Danio rerio txndc12 (Thioredoxin domain-containing protein 12)

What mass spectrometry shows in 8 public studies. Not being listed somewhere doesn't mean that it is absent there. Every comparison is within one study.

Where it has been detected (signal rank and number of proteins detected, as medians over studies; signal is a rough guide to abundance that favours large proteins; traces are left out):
- liver: no. 540 of 5200 (1 study)
- embryo: no. 540 of 3800 (1 study)
- endothelial cells: no. 630 of 2000 (1 study)
- eye: no. 780 of 2700 (1 study)
- larval trunk: no. 1200 of 5700 (1 study)
- ventricle: no. 1300 of 5000 (1 study)
- atrium: no. 1400 of 5300 (1 study)
- PAC2 cells: no. 2500 of 6400 (1 study)
- sperm: no. 2200 of 4700 (1 study)

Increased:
- day 28 (late stationary phase) vs day 4 (early exponential phase) — zebrafish PAC2 embryonic cell line cultured cells — 1.8× (n=3)